Drosophila melanogaster Cytochrome c oxidase copper chaperone (Cox17) [Q9VXY5]

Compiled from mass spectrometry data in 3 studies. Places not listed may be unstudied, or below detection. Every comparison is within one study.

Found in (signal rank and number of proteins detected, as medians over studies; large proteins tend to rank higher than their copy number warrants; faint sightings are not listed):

- head  rank 2100 of 4600 (2 studies, 1600 to 2700)

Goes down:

- indirect flight muscles of adult Drosophila melanogaster; salm knockdown vs wild type: 5.8-fold (n=2)

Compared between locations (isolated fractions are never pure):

- Drosophila melanogaster; jump muscle vs flight muscle: 2.5-fold lower (n=2)